**Gallus gallus ABCG2 ATP-binding cassette sub-family G member 2**

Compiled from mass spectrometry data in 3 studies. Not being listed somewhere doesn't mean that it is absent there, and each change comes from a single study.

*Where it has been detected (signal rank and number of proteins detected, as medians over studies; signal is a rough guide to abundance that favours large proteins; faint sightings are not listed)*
• liver  rank 1800 of 5300 (1 study)

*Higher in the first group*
• day 15 vs day 1 of chondrogenic culture [chondrogenic micromass cultures from chicken embryonic limb bud chondroprogenitor cells]: 2.6-fold (n=3)
• day 6 vs day 1 of chondrogenic culture [chondrogenic micromass cultures from chicken embryonic limb bud chondroprogenitor cells]: 2-fold (n=3)

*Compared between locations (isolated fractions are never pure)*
• migrasomes (collagen) vs cell body [Gallus gallus embryo cells]: 4.5-fold higher (n=3)